== Gallus gallus UAP1 – Uncharacterized protein [A0A1D5PAQ3] ==

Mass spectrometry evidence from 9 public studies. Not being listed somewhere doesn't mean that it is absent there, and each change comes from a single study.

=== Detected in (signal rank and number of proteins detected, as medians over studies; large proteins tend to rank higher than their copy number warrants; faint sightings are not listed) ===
* midbrain  rank 1100 of 5800 (1 study)
* DT40 cells  rank 1100 of 5100 (2 studies, 1000 to 1200)
* liver  rank 1400 of 5300 (1 study)
* brain  rank 1500 of 6300 (1 study)
* chondrogenic micromass culture  rank 1600 of 5900 (1 study)
* embryonic fibroblasts  rank 1500 of 2300 (1 study)
* bursa of Fabricius (Gallus gallus with Reticuloendotheliosis virus)  rank 3600 of 5600 (1 study)

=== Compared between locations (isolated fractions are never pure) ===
* Gallus gallus embryo cells; migrasomes (collagen) vs cell body: 1.5x lower (n=3)
* Gallus gallus embryo cells; migrasomes (trypsin) vs cell body: 1.4x lower (n=2)